60S ribosomal protein L7a (LOC100792324) in Glycine max

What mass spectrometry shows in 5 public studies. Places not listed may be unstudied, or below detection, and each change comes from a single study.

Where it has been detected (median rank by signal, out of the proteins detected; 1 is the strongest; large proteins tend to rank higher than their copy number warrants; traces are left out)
alternative protein food: #330 of 4300 (1 study)
leaf: #650 of 4500 (2 studies, 430 to 860)
radicle: #600 of 3100 (1 study)
root: #920 of 5500 (1 study)

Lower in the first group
low phosphate vs high phosphate — first trifoliate leaves of soybean (Williams 82) seedlings grown hydroponically — 2-fold (n=3)